== 2-Methylhexanoic acid ==

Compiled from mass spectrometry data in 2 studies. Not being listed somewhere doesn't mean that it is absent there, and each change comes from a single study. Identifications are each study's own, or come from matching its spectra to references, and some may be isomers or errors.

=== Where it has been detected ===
• blood serum (Homo sapiens) [1 study]
• blood serum (Mus musculus) [1 study]

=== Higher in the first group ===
• serum of adults | type 2 diabetes mellitus vs healthy control | 2.2x (n=100)

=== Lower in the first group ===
• serum of female C57BL/6 mice | low dose microplastics vs control | 1.7x (n=4)